polA – DNA polymerase I in Mycolicibacterium smegmatis

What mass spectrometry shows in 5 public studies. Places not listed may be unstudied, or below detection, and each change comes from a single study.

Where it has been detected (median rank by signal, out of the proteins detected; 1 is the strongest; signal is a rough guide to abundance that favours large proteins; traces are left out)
- cultured cells — #380 of 3200 (4 studies, 95 to 560)

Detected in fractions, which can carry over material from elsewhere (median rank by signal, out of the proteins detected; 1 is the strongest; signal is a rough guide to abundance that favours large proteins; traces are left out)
- cultured cells, ribosomes — #55 of 3100 (1 study)
- cultured cells, soluble fraction — #260 of 1600 (1 study)